**Proteins captured from human SH-SY5Y cell extract by phosphonate-S65 ubiquitin versus unmodified ubiquitin**

Phosphorylation of ubiquitin at serine 65 by PINK1 is a signal of mitochondrial damage that activates the E3 ligase Parkin. Natural phosphoserine can be removed by phosphatases in a cell extract, so this pull-down used Strep-tagged ubiquitin carrying a non-hydrolyzable phosphonate mimic at position 65, made by genetic code expansion. The bait was incubated with whole-cell extract from the human neuroblastoma line SH-SY5Y, and bound proteins were compared by label-free mass spectrometry with those captured by unmodified ubiquitin.

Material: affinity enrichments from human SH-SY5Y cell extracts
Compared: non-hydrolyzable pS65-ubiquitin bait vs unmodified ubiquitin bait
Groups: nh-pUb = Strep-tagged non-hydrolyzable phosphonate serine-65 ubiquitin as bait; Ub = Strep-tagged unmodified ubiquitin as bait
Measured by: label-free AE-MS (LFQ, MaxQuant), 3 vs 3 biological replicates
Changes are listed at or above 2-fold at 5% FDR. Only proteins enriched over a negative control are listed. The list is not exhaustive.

Of 790 proteins compared, none was higher and 30 lower in “nh-pUb” than in “Ub”.

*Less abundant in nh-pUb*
USP14 Ubiquitin carboxyl-terminal hydrolase 14 [28x, 3/3 agree]
UBE3C Ubiquitin-protein ligase E3C [28x, 3/3 agree]
PSMD12 26S proteasome non-ATPase regulatory subunit 12 [18x, 3/3 agree]
PSMD14 26S proteasome non-ATPase regulatory subunit 14 [14x, 3/3 agree]
PSMC1 26S proteasome regulatory subunit 4 [14x, 3/3 agree]
PSMC6 26S proteasome regulatory subunit 10B [13x, 3/3 agree]
PSMC2 26S proteasome regulatory subunit 7 [12x, 3/3 agree]
PSMD3 26S proteasome non-ATPase regulatory subunit 3 [12x, 3/3 agree]
PSMC5 26S proteasome regulatory subunit 8 [11x, 3/3 agree]
PSMD6 26S proteasome non-ATPase regulatory subunit 6 [11x, 3/3 agree]
PSMC4 26S proteasome regulatory subunit 6B [10x, 3/3 agree]
UCHL5 Ubiquitin carboxyl-terminal hydrolase isozyme L5 [10x, 3/3 agree]
RNF31 E3 ubiquitin-protein ligase RNF31 [9.2x, 3/3 agree]
PSMD13 26S proteasome non-ATPase regulatory subunit 13 [9.2x, 3/3 agree]
PSMC3 26S proteasome regulatory subunit 6A [8.8x, 3/3 agree]
PSMD1 26S proteasome non-ATPase regulatory subunit 1 [8.5x, 3/3 agree]
PSMD8 26S proteasome non-ATPase regulatory subunit 8 [8x, 3/3 agree]
PSMD11 26S proteasome non-ATPase regulatory subunit 11 [7.9x, 3/3 agree]
PSMD2 26S proteasome non-ATPase regulatory subunit 2 [7.7x, 3/3 agree]
PSMD7 26S proteasome non-ATPase regulatory subunit 7 [7.6x, 3/3 agree]
PSMD4 26S proteasome non-ATPase regulatory subunit 4 [6.5x, 3/3 agree]
ADRM1 Proteasomal ubiquitin receptor ADRM1 [5.1x, 3/3 agree]
UBR4 E3 ubiquitin-protein ligase UBR4 [3.4x, 3/3 agree]
UBE2G1 Ubiquitin-conjugating enzyme E2 G1 [3.2x, 2/2 agree]
UBE3A Ubiquitin-protein ligase E3A [3x, 3/3 agree]
UBR2 E3 ubiquitin-protein ligase UBR2 [2.6x, 3/3 agree]
UBR3 E3 ubiquitin-protein ligase UBR3 [2.6x, 3/3 agree]
USP3 Ubiquitin carboxyl-terminal hydrolase 3 [2.4x, 3/3 agree]
SQSTM1 Sequestosome-1 [2.3x, 3/3 agree]
UBA1 Ubiquitin-like modifier-activating enzyme 1 [2.2x, 3/3 agree]

Subunits of the 19S proteasome regulatory particle dominate the proteins that bind less to the phosphomimetic bait, along with the proteasome-associated deubiquitinases USP14 and UCHL5 and the ubiquitin receptor ADRM1. The HECT ligase UBE3C, which works at the proteasome, and the LUBAC ligase RNF31 also bind less. Because proteasome subunits co-purify as a complex, only some of them need to contact ubiquitin directly.